**Saccharomyces cerevisiae Mitochondrial hydrolase YKR070W (YKR070W)**

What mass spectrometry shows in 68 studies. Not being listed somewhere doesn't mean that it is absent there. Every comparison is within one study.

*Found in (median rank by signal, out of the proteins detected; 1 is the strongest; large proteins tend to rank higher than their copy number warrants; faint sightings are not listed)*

- cultured cells	rank 1500 of 3500 (59 studies, middle half 1300 to 1900)
- colonies	rank 1400 of 2500 (1 study)
- meiotic cells	rank 1600 of 2600 (1 study)

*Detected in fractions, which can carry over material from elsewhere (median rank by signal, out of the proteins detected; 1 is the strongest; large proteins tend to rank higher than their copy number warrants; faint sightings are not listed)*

- cultured cells, mitochondria	rank 320 of 2800 (5 studies, 120 to 750)
- cultured cells, 3,000 g pellet	rank 640 of 3900 (1 study)
- cultured cells, 1,000 g pellet	rank 640 of 3900 (1 study)
- cultured cells, nucleus	rank 830 of 3300 (1 study)

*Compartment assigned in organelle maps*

- mitochondrion	yeast cells

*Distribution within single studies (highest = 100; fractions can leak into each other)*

- fractions of cultured cells: 3,000 g pellet 100, 1,000 g pellet 93, 6,000 g pellet 36

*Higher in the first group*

- Zeocin vs untreated, in wild-type cells, in chromatin fraction of alpha-factor G1-arrested Saccharomyces cerevisiae cells: 1.3-fold (n=3)

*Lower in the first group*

- nitrogen limitation (C/N 30) vs carbon limitation, in Saccharomyces cerevisiae chemostat cultures at dilution rate 0.2 per hour: 1.3-fold (n=2)
- nitrogen limitation (C/N 50) vs carbon limitation, in Saccharomyces cerevisiae chemostat cultures at dilution rate 0.2 per hour: 1.4-fold (n=2)
- ups1Δ vs wild type, in Saccharomyces cerevisiae cells grown in synthetic complete glucose medium: 2-fold (n=4)